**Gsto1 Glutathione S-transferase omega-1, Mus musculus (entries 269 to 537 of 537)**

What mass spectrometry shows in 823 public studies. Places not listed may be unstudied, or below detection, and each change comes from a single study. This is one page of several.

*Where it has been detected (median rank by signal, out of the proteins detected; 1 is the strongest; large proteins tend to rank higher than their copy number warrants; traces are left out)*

- cerebrospinal fluid; rank 900 of 1900 (2 studies, 620 to 1200)
- E0771 cells; rank 1600 of 6000 (1 study)
- abscess interface (Mus musculus with Staphylococcus aureus); rank 990 of 2200 (1 study)
- medial prefrontal cortex; rank 1000 of 2400 (1 study)
- kidney cortex; rank 890 of 1800 (1 study)
- neural retina; rank 1700 of 6200 (2 studies, 1000 to 2400)
- MII oocytes; rank 1600 of 5200 (2 studies, 1100 to 2000)
- lymph node T cells; rank 1800 of 7000 (1 study)
- T-cell blasts; rank 1400 of 4100 (1 study)
- late 2-cell embryo; rank 1600 of 5200 (2 studies, 1100 to 2000)
- glomerulus; rank 1400 of 4200 (5 studies, 250 to 2600)
- skeletal muscle fibers; rank 890 of 1700 (2 studies, 580 to 1200)
- Hoxb8-derived neutrophils; rank 1400 of 3900 (1 study)
- frontal cortex; rank 1600 of 5400 (2 studies, 1200 to 2000)
- late 1-cell embryo; rank 1700 of 5200 (2 studies, 1100 to 2200)
- liver endothelial cells; rank 1500 of 4100 (1 study)
- kidney abscess (Mus musculus with Staphylococcus aureus); rank 1100 of 2100 (1 study)
- embryonic stem cells; rank 1700 of 5000 (22 studies, middle half 1100 to 2100)
- retinal progenitor cells; rank 1700 of 4700 (1 study)
- triceps brachii muscle; rank 1100 of 2000 (1 study)
- cecal contents (microbial community with Mus musculus); rank 1100 of 1800 (1 study)
- lens; rank 1400 of 3100 (2 studies, 1300 to 1500)
- testis; rank 1900 of 5500 (8 studies, middle half 1700 to 2300)
- ventral tegmental area; rank 1400 of 3200 (1 study)
- spleen T cells; rank 1500 of 3300 (1 study)
- induced regulatory T cells; rank 1600 of 3800 (1 study)
- mini-oocytes; rank 2000 of 6000 (1 study)
- forebrain; rank 1800 of 4700 (2 studies, 1100 to 2400)
- hippocampal slice culture; rank 1100 of 1800 (1 study)
- dentate gyrus; rank 1600 of 3800 (2 studies, 1200 to 2100)
- hippocampal graft (Homo sapiens with Mus musculus); rank 2400 of 7600 (1 study)
- back skin dermis; rank 1200 of 1900 (1 study)
- Purkinje cells; rank 1400 of 2600 (1 study)
- kidney glomerulus; rank 2600 of 8800 (1 study)
- Th2 cells; rank 2400 of 7200 (2 studies, 1100 to 3700)
- bone marrow pro/pre-B cells; rank 1900 of 4200 (1 study)
- natural killer cells; rank 2000 of 4600 (2 studies, 850 to 3100)
- reticulocytes; rank 1300 of 2000 (1 study)
- spermatocytes; rank 2500 of 7000 (1 study)
- gastruloids; rank 2200 of 5000 (1 study)
- nucleus pulposus; rank 2000 of 4300 (1 study)
- Th17 cells; rank 2400 of 6000 (1 study)
- pre-B cells; rank 1700 of 3000 (2 studies, 1600 to 1800)
- cortical GFP-negative cells; rank 2000 of 3900 (2 studies, 1900 to 2000)
- activated B cells; rank 2800 of 7800 (2 studies, 2000 to 3600)
- mixed forebrain culture; rank 1900 of 3300 (1 study)
- olfactory bulb; rank 2000 of 3600 (3 studies, 1300 to 2000)
- full-grown oocytes; rank 2300 of 4200 (1 study)
- embryo head; rank 3200 of 7400 (1 study)
- brain endothelial cells; rank 3700 of 7200 (1 study)
- B cells; rank 3600 of 6800 (2 studies, 3200 to 4000)
- marginal zone B cells; rank 3200 of 4900 (1 study)
- splenic marginal zone B cells; rank 3200 of 4900 (1 study)
- round spermatids; rank 3900 of 7000 (1 study)
- spleen B cells; rank 3600 of 5900 (2 studies, 3300 to 3900)

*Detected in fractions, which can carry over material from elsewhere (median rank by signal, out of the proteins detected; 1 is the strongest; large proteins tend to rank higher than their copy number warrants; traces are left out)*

- small intestinal epithelial cells, cytosol; rank 49 of 4900 (1 study)
- bone marrow, cytoplasm; rank 120 of 7300 (1 study)
- dental epithelium, nucleus; rank 67 of 2000 (1 study)
- embryonic fibroblasts, cytoplasm; rank 76 of 2000 (1 study)
- hepatic stellate cells, cytosol; rank 100 of 3100 (1 study)
- small intestine, extracellular vesicles; rank 56 of 900 (1 study)
- pancreatic cancer cells, culture medium; rank 100 of 2800 (1 study)
- 9091 pancreatic cancer cells, culture medium; rank 100 of 2700 (1 study)
- 3T3-J2 fibroblasts, culture medium; rank 66 of 1100 (1 study)
- bone marrow neutrophils, neutrophil extracellular traps; rank 160 of 4600 (1 study)
- gonadal white adipocytes, culture medium; rank 190 of 6900 (1 study)
- 8661 pancreatic cancer cells, culture medium; rank 120 of 2600 (1 study)
- dermal microvascular endothelial cells, extracellular vesicles; rank 140 of 3300 (1 study)
- brain endothelial cells, culture medium; rank 120 of 2000 (1 study)
- C2C12 cells, cytoplasm; rank 280 of 6900 (1 study)
- bone marrow neutrophils, neutrophil extracellular traps (Mus musculus with SFTS virus); rank 240 of 4200 (1 study)
- dermal fibroblasts, culture medium; rank 130 of 1200 (2 studies, 120 to 130)
- hepatocytes, culture medium; rank 140 of 1400 (1 study)
- embryonic fibroblasts, culture medium; rank 200 of 2300 (2 studies, 160 to 250)
- gastrocnemius muscle, soluble fraction; rank 300 of 4300 (1 study)
- cancer-associated fibroblasts, culture medium; rank 270 of 3400 (1 study)
- brain endothelial cells, extracellular vesicles; rank 340 of 4900 (1 study)
- bronchoalveolar lavage fluid, extracellular vesicles; rank 87 of 330 (1 study)
- mesothelial cells, cytosol; rank 340 of 4200 (1 study)
- primary hepatocytes, culture medium; rank 280 of 2900 (1 study)
- liver, cytoplasm; rank 430 of 6600 (1 study)
- MC38 cells, culture medium; rank 220 of 1800 (1 study)
- lung, nuclear extract; rank 460 of 7400 (1 study)
- cortical neuron neurites, neurites; rank 380 of 4500 (1 study)
- embryonic fibroblasts, membranes; rank 360 of 3700 (1 study)
- lung, extracellular vesicles; rank 350 of 3600 (1 study)
- primary myoblasts, cytoplasm; rank 380 of 3800 (1 study)
- heart, membranes; rank 410 of 3800 (2 studies, 110 to 710)
- MH-S cells, extracellular vesicles; rank 440 of 4300 (1 study)
- iKras PDAC cells, OOPS organic phase; rank 340 of 2600 (1 study)
- liver, post-nuclear supernatant; rank 430 of 3800 (1 study)
- dental epithelium, cytoplasm; rank 200 of 790 (1 study)
- liver, membranes; rank 420 of 3500 (1 study)
- heart left ventricle, soluble fraction; rank 540 of 5500 (1 study)
- bone marrow-derived macrophages, culture medium; rank 260 of 1200 (1 study)
- skeletal muscle, cytosol; rank 300 of 1500 (1 study)
- 4T1 cells, extracellular vesicles; rank 260 of 1100 (1 study)
- hippocampus, cytosol; rank 700 of 7800 (1 study)
- cortical cultures, culture medium (Mus musculus with Human alphaherpesvirus 1); rank 410 of 2600 (1 study)
- E0771 LM2 cells, plasma membrane; rank 470 of 3300 (1 study)
- cortical neuron soma, soma; rank 680 of 5800 (1 study)
- lung, insoluble fraction; rank 400 of 2000 (1 study)
- bone marrow, membranes; rank 840 of 8500 (1 study)
- reprogrammed hepatocytes, culture medium; rank 380 of 1700 (1 study)
- TKE2 cells, extracellular vesicles; rank 330 of 1200 (1 study)
- lung, soluble fraction; rank 430 of 1900 (1 study)
- cerebral cortex, synaptoneurosomes; rank 910 of 8600 (1 study)
- cortical cultures, culture medium; rank 520 of 2500 (1 study)
- cerebral cortex, cytosol; rank 1000 of 8200 (1 study)
- astrocytes, culture medium; rank 660 of 3400 (1 study)
- T-cell blasts, exosomes; rank 660 of 3100 (1 study)
- iKras PDAC cells, RNA-bound proteins (OOPS interface); rank 640 of 2600 (1 study)
- SCLC cells, extracellular vesicles; rank 600 of 2300 (1 study)
- small intestinal epithelial cells, membranes; rank 1000 of 6400 (1 study)
- heart, mitochondria; rank 600 of 2100 (2 studies, 360 to 830)
- T-cell blasts, T-cell immunological synaptosomes; rank 940 of 3300 (1 study)
- hippocampus, synaptosomes; rank 1300 of 6600 (2 studies, 900 to 1700)
- liver, nuclear extract; rank 1300 of 6500 (1 study)
- hepatic stellate cells, membranes; rank 1100 of 3900 (1 study)
- kidney, nuclear extract; rank 1600 of 7200 (1 study)
- cerebral cortex, synaptosomes; rank 1700 of 8100 (1 study)
- stem cells, chromatin; rank 1400 of 4600 (1 study)
- striatum, synaptosomes; rank 1900 of 7800 (1 study)
- brain microvessels, microvascular fragments; rank 2500 of 9100 (1 study)

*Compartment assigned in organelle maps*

- cytoplasm; liver

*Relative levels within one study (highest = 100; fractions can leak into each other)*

- left ventricle 100, right ventricle 64, left atrium 9, right atrium 7
- liver 100, brain 28, kidney 26
- lung 100, kidney 34, spleen 25, thymus 20
- blastocyst 100, morula 37, 8-cell embryo 20, MII oocytes 18, down to late 1-cell embryo 14
- skeletal muscle 100, muscle-tendon junction 87, tendon 14
- BV-2 cells 100, cultured microglia 67, microglia 17
- liver 100, kidney 33, brain 32
- stomach 100, heart 91, large intestine 46, small intestine 25, down to kidney 4
- paw skin 100, sciatic nerve 26, dorsal spinal cord 18, dorsal root ganglion 17
- fractions of neural stem cells: cytosol 100, whole 47, nucleus 4
- septum 100, tectum 58, striatum 49, hippocampus 45, down to cerebellum 26

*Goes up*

- low-quality vs standard-quality feeder layer, medium at 16 h [conditioned medium of lethally irradiated mouse 3T3-J2 fibroblast feeder cells]: 2.2× (n=3)
- LPS + IL-4 stimulation vs naive [primary B cells from mouse lymph nodes, activated in culture]: 4.4× (n=3)
- activated vs naive [primary B cells from mouse lymph nodes]: 4.5× (n=3)
- LPS and IL-4 (24 h) vs naive [CD19+ B cells sorted from lymph nodes of adult C57BL/6 mice]: 3.3× (n=3)
- TLR9 ligand added vs none, in wild-type B cells stimulated with anti-IgM and anti-CD40 [splenic CD23+ B cells from mice, purified and stimulated in vitro]: 1.6× (n=4)
- TLR9 ligand added vs none, in Rock1 knockout B cells stimulated with anti-IgM and anti-CD40 [splenic CD23+ B cells from mice, purified and stimulated in vitro]: 1.7× (n=4)
- anti-CD40 (40 h) vs naive [B cells purified from lymph nodes of adult C57BL/6 mice]: 2.6× (n=3)
- anti-CD40 + IL-4 (40 h) vs naive [B cells purified from lymph nodes of adult C57BL/6 mice]: 3.1× (n=3)
- anti-IgM (40 h) vs naive [B cells purified from lymph nodes of adult C57BL/6 mice]: 4.8× (n=3)
- anti-IgM + anti-CD40 (40 h) vs naive [B cells purified from lymph nodes of adult C57BL/6 mice]: 4.3× (n=3); this study has 2 more such comparisons
- blastocyst vs full-grown oocyte [blastocysts from C57BL/6J female x PWK/PhJ male mice, cultured in vitro from 8-cell embryos vs full-grown oocytes of C57BL/6J female mice]: 630× (n=2)
- leukemia with heterozygous mutant IL7R vs control pro/pre-B cells [sorted CD45-intermediate B220-intermediate IgM-negative pro- and pre-B cell precursors from bone marrow of mice]: 1.8× (n=3)
- Ant2 knockout vs wild type [CD8 T cells from spleen of mice]: quantified only in Ant2 knockout (n=5)
- CD3/CD28 stimulation for 48 h vs not stimulated, Foxk1 knockout [CD8+ T cells from wild-type mice]: 1.5× (n=4)
- germ-free vs conventional microbiota [cecum of adult female C57BL/6J mice]: 1.5× (n=7)
- insulin glargine vs vehicle, in Atm knockout [cerebellum of adult mice]: 1.7× (n=3)
- Usp30 knockout vs wild type, IL-2 maintained [in vitro activated cytotoxic T lymphocytes from mouse, maintained in IL-2]: 1.7× (n=4)
- Usp30 knockout vs wild type, both restimulated with anti-CD3 for 4.5 h [in vitro activated cytotoxic T lymphocytes from mouse, maintained in IL-2]: 1.6× (n=4)
- Dmxl1 and Dmxl2 double knockout vs control sgRNA [conditioned Opti-MEM medium (secretome) of doxycycline-induced Cas9 mouse embryonic fibroblasts]: 1.6× (n=5)
- 24 h of epiblast-like cell induction vs untreated [mouse embryonic stem cells (E14TG2a) differentiated towards epiblast-like cells]: 1.7× (n=4)
- serum/LIF steady state vs 2iL ground state [mouse E14Tg2a embryonic stem cells]: 5.1× (n=3)
- 2iL to serum/LIF for 1 day vs 2iL [mouse E14Tg2a embryonic stem cells]: 4.6× (n=3)
- 2iL to serum/LIF for 7 days vs 2iL [mouse E14Tg2a embryonic stem cells]: 3.1× (n=3)
- XO vs XX wild type [female 1.8 XX mouse embryonic stem cells]: 1.7× (n=6)
- epiblast-like cells (48 h differentiation) vs naive embryonic stem cells, both wild type [epiblast-like cells differentiated for 48 h from mouse J1 embryonic stem cells vs naive mouse J1 embryonic stem cells cultured in 2i/LIF]: 4.1× (n=3)
- Elp3 knockout vs control, both with 50 nM rapamycin [mouse EPP2 pancreatic cancer cells with doxycycline-induced Cas9]: 1.6× (n=5)
- 50 nM rapamycin (40 h) vs DMSO in Ctu1 knockout cells [mouse EPP2 pancreatic cancer cells with doxycycline-induced Cas9]: 1.5× (n=5)
- RDEB vs wild type, 10 weeks old [forepaws of mice]: 1.9× (n=3)
- muscle-specific Taz knockout vs wild type, both on high-fat control diet [gastrocnemius muscle of adult male mice]: 1.6× (n=5)
- muscle-specific Taz knockout vs wild type, both on high-fat diet with fish oil [gastrocnemius muscle of adult male mice]: 1.8× (n=4)
- COX10 knockout vs wild type [gastrocnemius muscle of adult male mice]: 3.2× (n=3)
- Ssbp1 knockout vs control [ultrapure mitochondria isolated from hearts of 17-week-old mice]: 3.4× (n=5)
- heterozygous Chchd10 mutant knock-in vs wild type [heart tissue of mice]: 1.6× (n=4)
- cardiac-specific Cox10 knockout vs wild type [heart of young mice]: 2× (n=5)
- Barth syndrome model vs wild type, both given solvent [heart tissue of mice]: 2.8× (n=3)
- TGFB1 vs untreated, in wild-type hepatocytes [conditioned medium (secretome) of cultured wild-type mouse hepatocytes]: 2.2× (n=4)
- TGFB1 vs untreated, in c-Rel knockout hepatocytes [conditioned medium (secretome) of cultured c-Rel knockout mouse hepatocytes]: 1.8× (n=4)
- differentiated enterocyte-like state (Wnt inhibition with IWP-2) vs crypt-like state (Wnt stimulation with CHIR99021) [mini-gut organoids grown from mouse Lgr5+ intestinal stem cells in Matrigel]: 2.7× (n=3)
- differentiated (Wnt inhibition, IWP-2) vs crypt-like (Wnt stimulation, CHIR99021) [mini-gut organoids grown in Matrigel from mouse Lgr5+ intestinal stem cells]: 2.7× (n=3)
- unilateral ureteral obstruction vs sham operation [kidney of adult mice]: 32× (n=5)
- 4 weeks vs 1 week of age [kidney of C57BL/6J mice]: 1.5× (n=10)
- ethanol vs untreated, in wild-type cells [mouse kidney medullary (KM) cells]: 1.7× (n=3)
- ethanol vs untreated, in Bbs4 knockout cells [mouse kidney medullary (KM) cells]: 1.7× (n=3)
- NPLC0393 vs no NPLC0393, both with CCl4 [liver of male C57BL/6 mice]: 1.3× (n=3)
- MYC-driven hepatocellular carcinoma (MYC on) vs normal liver (MYC off) [liver of LAP-tTA/tetO-MYC mice]: 1.8× (n=9)
- 4 weeks vs 1 week of age [liver of C57BL/6J mice]: 1.5× (n=10)
- hepatocyte Tsc1 knockout with RagA GTP vs wild type [livers of adult female mice after 24 h fasting]: 1.3× (n=4)
- alectinib vs DMSO [mouse lung tumor-derived cells expressing Eml4-Alk variant 1]: 2.5× (n=4)
- Ndufs4 knockout vs non-targeting control [allograft tumors of mouse melanoma cells grown in C57BL/6 mice]: 1.5× (n=4)
- tirapazamine-resistant subline (kept in 5 µM tirapazamine) vs parental line [mouse MH22a hepatoma cells]: 2.7× (n=3)
- APP NL-G-F knock-in vs wild type, 6 months old [CD11b-positive microglia isolated from cerebrum of mice]: 1.6× (n=3)
- Tmed6 knockdown vs control [mouse MIN6 pancreatic beta-cells]: 1.8× (n=4)
- 4F mini-oocytes (day 21) vs in vivo fully grown oocytes [oocyte-like cells (mini-oocytes) induced in culture from mouse embryonic stem cells vs fully grown oocytes collected from ovaries of mice]: 1.8× (n=3)
- 8F mini-oocytes (day 21) vs in vivo fully grown oocytes [oocyte-like cells (mini-oocytes) induced in culture from mouse embryonic stem cells vs fully grown oocytes collected from ovaries of mice]: 2.3× (n=3)
- monocytic MDSC vs TAM [purified monocytic myeloid-derived suppressor cells differentiated ex vivo from bone marrow of C57BL/6 mice vs ex vivo differentiated bone marrow-derived myeloid cells of C57BL/6 mice cultured in B16F0-MCSF conditioned medium]: 4.3× (n=3)
- morula vs 8-cell embryo [mouse oocytes and preimplantation embryos]: 1.8× (n=3)
- RNF185 shRNA knockdown vs empty pLKO vector control [mouse prostate cancer MPC3 cells]: 1.7× (n=3)
- 24 h activation with anti-CD3/CD28 vs resting, young mice [naive CD4+ T cells purified from spleens of mice]: 6.5× (n=3)
- P0 vs E17 [neocortex lysate of CD-1 mice]: 1.8× (n=3)
- valinomycin vs vehicle [mouse NIH-3T3 fibroblasts]: 1.9× (n=3)
- Erk1 R84H vs wild-type Erk1, day 1 [NIH3T3 mouse fibroblast stable clones expressing human Erk1]: 1.7× (n=3)
- Erk1 R84S vs wild-type Erk1, day 3 [NIH3T3 mouse fibroblast stable clones expressing human Erk1]: 1.8× (n=3)
- Erk1 R84H vs wild-type Erk1, day 3 [NIH3T3 mouse fibroblast stable clones expressing human Erk1]: 2× (n=3)
- beta-cell Vps41 knockout vs floxed control [pancreatic islets of female mice]: 5.7× (n=3)
- Mfn2 knockout vs control, at 8 weeks [YFP-high sorted Purkinje neurons of mice]: 2.5× (n=3)
- rd10 retinal degeneration vs wild type [retinas of young adult C57BL/6J mice raised in the dark until P28 then in cyclic light]: 2.1× (n=6)
- imiquimod with vehicle gel vs vehicle gel only [back skin of adult mice]: 2.3× (n=6)
- cold (5 °C) vs thermoneutral (30 °C), 3 weeks [subcutaneous white adipose tissue of male C57BL/6J mice]: 2× (n=5)
- human aromatase overexpression (AROM+) vs wild type [testis of 11-month-old male mice]: 2.3× (n=3)
- pathogenic Th2 (TSLP + anti-GITR) vs classical Th2 polarisation, in HDAC1 knockout cells [in vitro polarised CD4+ T cells from spleen and lymph nodes of mice]: 1.4× (n=4)
- high-fat diet vs control diet [visceral white adipose tissue of adult male C57BL/6 mice]: 1.6× (n=6)
- high-fat diet in low responders vs control diet [visceral white adipose tissue of adult male C57BL/6 mice]: 1.9× (n=6)
- 5% protein vs 20% protein diet, both high-carbohydrate, wild type [white adipose tissue of mice]: 1.6× (n=4)

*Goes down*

- Myc knockout vs control [splenic follicular B cells from mice, sorted and activated in culture with anti-IgM and IL-4 for 24 h]: 3.4× (n=3)
- CPT1 inhibitor vs none, both under mTOR inhibitor for 5 days [single pre-implantation mouse embryos]: 2.3× (n=4)
- FOXO inhibitor vs none, both with L-carnitine under mTOR inhibitor for 5 days [single pre-implantation mouse embryos]: 1.6× (n=5)
- LPS (24 h) vs untreated, wild type [bone marrow-derived macrophages from mice]: 1.8× (n=3)
- M1 polarisation vs M0, wild-type macrophages [conditioned medium (secretome) of cultured wild-type mouse bone marrow-derived macrophages]: 1.6× (n=4)
- carbon black (162 µg, day 1) vs vehicle control [bronchoalveolar lavage fluid of mice after intratracheal instillation]: 2.8× (n=3)
- LPS (48 h) vs unchallenged, wild type mice [bronchoalveolar lavage fluid of mice]: 4×
- LPS (48 h) vs unchallenged, mannose receptor knockout mice [bronchoalveolar lavage fluid of mice]: 6×
- Psme3 siRNA vs control luciferase siRNA [mouse C2C12 myoblast cells]: 1.6× (n=2)
- DSS colitis day 80 vs healthy [decellularized extracellular matrix of colon from mice]: 3× (n=5)
- wild-type C. rodentium-attached cells (6 dpi) vs uninfected [EpCAM+ colonic epithelial cells sorted from distal colon of C57BL/6 mice]: 4.3× (n=3)
- CRM12 C. rodentium-attached cells (6 dpi) vs uninfected [EpCAM+ colonic epithelial cells sorted from distal colon of C57BL/6 mice]: 3.5× (n=3)
- C. rodentium-attached vs non-attached cells, CRM12 infection at 6 dpi [EpCAM+ colonic epithelial cells sorted from distal colon of C57BL/6 mice]: 1.6× (n=3)
- CYLD-deficient vs wild-type, day 3 of reprogramming [mouse embryonic fibroblasts and early iPSC colonies during reprogramming with Yamanaka factors]: 1.9× (n=3)
- CYLD-deficient vs wild-type, day 4 of reprogramming [mouse embryonic fibroblasts and early iPSC colonies during reprogramming with Yamanaka factors]: 2.9× (n=3)
- NOD vs B6 strain background [mouse embryonic stem cell lines cultured in 2i medium without feeders]: 3× (n=9)
- wild-type LSD1 rescue vs Lsd1 knockout [mouse CCE embryonic stem cells]: 1.5× (n=4)
- catalytic-mutant LSD1 (A540E/K662A) rescue vs Lsd1 knockout [mouse CCE embryonic stem cells]: 1.6× (n=4)
- Rbm20-R636Q homozygous (DCM) vs wild type, both given PBS [hearts of mice]: 1.6× (n=4)
- Rbm20 P635L knock-in vs wild type [NP-40 soluble fraction of left ventricles of 14-17 week old mice]: 1.4× (n=6)
- day 4 neutrophils vs day 0 progenitors, control cells [neutrophils differentiated from mouse Hoxb8 cells for 4 days vs mouse Hoxb8 cell-derived progenitors, before differentiation]: 1.5× (n=3)
- wild-type Citrobacter rodentium infection vs uninfected [intestinal epithelial cells isolated from the colon of mice]: 2.1× (n=2)
- AML1-ETO-driven vs MLL-AF9-driven leukemia [leukemia stem cell-enriched GFP+Kit+ bone marrow cells from mice transplanted with LSK cells transduced with an oncogene]: 3.1× (n=4)
- DEN-induced tumor vs saline-treated liver [mitochondria isolated from liver of adult C3H/HeJ mice]: 5.1× (n=8)
- DEN-induced tumor vs nontumor tissue of DEN-treated mice [mitochondria isolated from liver of adult C3H/HeJ mice]: 4× (n=9)
- Apc/Smad4 intestinal cancer cachexia vs wild-type littermates, females [liver of C57BL/6N-background mice]: 1.3× (n=2)
- SEKI melanoma xenograft cachexia vs tumour-free controls, females [liver of BALB/c nude mice]: 1.4× (n=2)
- advanced NASH (fibrotic) vs normal [liver of mice]: 1.6× (n=8)
- p62 T352A knock-in vs p62 wild type, both with hepatocyte Atg7 knockout [cytoplasmic fraction of livers from 3-month-old C57BL/6 mice]: 2.2×
- 32 °C vs 37 °C, both in 350 mOsm/l medium [quiescent primary lung fibroblasts from mice, grown to confluence in culture]: 1.4× (n=2)
- postnatal day 15 vs day 10 [oocytes isolated from mouse ovaries]: 1.5× (n=6)
- corneal abrasion (18 h) vs basal, in Pax6+/+ mice [tears of adult female mice]: 2× (n=5)
- corneal abrasion (18 h) vs basal, in Pax6+/- mutant mice [tears of adult female mice]: 2.3× (n=5)
- corneal abrasion (18 h) vs basal, in Pax6+/+ mice [tears of adult male mice]: 1.6× (n=5)
- corneal abrasion (18 h) vs basal, in Pax6+/- mutant mice [tears of adult male mice]: 2× (n=5)

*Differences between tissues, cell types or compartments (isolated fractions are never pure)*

- MoVes vs small EVs [extracellular vesicles from mouse 4T1 breast cancer cells]: 1.7× higher (n=3)
- brain capillary fraction vs whole brain lysate [Mus musculus]: 17× lower (n=4)
- isolated brain endothelial cells vs full brain tissue [Mus musculus]: 26× lower (n=4)
- secretory progenitors and deep crypt secretory cells vs stem cells [Mus musculus]: 1.9× lower (n=3)
- cTECs vs mTECs [Mus musculus]: 3.1× lower (n=3)
- nuclear extract vs cytosolic fraction [fractions of E14 mouse embryonic stem cells]: 15× lower (n=2)
- kidney vs liver, ZT10 [Mus musculus nuclear extract]: 2× lower (n=3)
- left atrium vs left ventricle [heart tissue of mice]: 11× lower (n=3)
- lobule layer 8 vs lobule layer 1 [hepatocytes sorted by CD73 and E-cadherin from mouse liver]: 1.8× higher (n=5)
- liver vs kidney [Mus musculus]: 1.6× higher (n=4)
- liver vs brain [Mus musculus]: 3.6× higher (n=2)
- liver vs brain [Mus musculus]: 3.1× higher (n=2)
- lung vs kidney [Mus musculus]: 2.4× higher (n=3)
- lung vs liver, ZT7 [Mus musculus nuclear extract]: 8× higher (n=3)
- nucleus vs whole cell input [mouse neural stem cells]: 12× lower (n=4)
- nucleus vs cytosol [mouse neural stem cells]: 27× lower (n=4)
- pDC vs cDC1 [Mus musculus]: 2× lower (n=4)
- pDC vs cDC2 [Mus musculus]: 2.5× lower (n=4)
- right atrium vs right ventricle [heart tissue of mice]: 9.3× lower (n=3)
- TIS vs parental cell lysate [Mus musculus T-cell blasts]: 1.5× higher (n=3)
- exosomes vs parental cell lysate [Mus musculus T-cell blasts]: 5.6× higher (n=3)
- exosomes vs parental cell lysate [Mus musculus T-cell blasts]: 1.9× higher (n=3)
- tendon vs central muscle [soleus muscle of mice, dissected into parts]: 7.2× lower (n=4)
- tendon vs muscle-tendon junction [soleus muscle of mice, dissected into parts]: 6× lower (n=4)

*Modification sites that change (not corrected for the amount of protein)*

- S139 phosphorylation (O09131): pilocarpine-induced status epilepticus vs mock treatment, both 24 h after, diazepam given to both [hippocampus of adult male C57BL/6N mice]: 1.3× higher (n=4)